# Cavia porcellus HYI Putative hydroxypyruvate isomerase [H0V732]

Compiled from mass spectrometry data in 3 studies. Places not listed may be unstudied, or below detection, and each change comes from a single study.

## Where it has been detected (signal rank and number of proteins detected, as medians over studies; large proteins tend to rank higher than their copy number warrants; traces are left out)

- cochlea — rank 820 of 1300 (1 study)
- choroid — rank 2700 of 6700 (1 study)
- retina — rank 2700 of 6600 (1 study)
- sclera — rank 3900 of 6100 (1 study)

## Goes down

- aortic constriction plus isoproterenol heart failure vs sham control — left ventricle free wall of guinea pig hearts — 1.7× (n=4)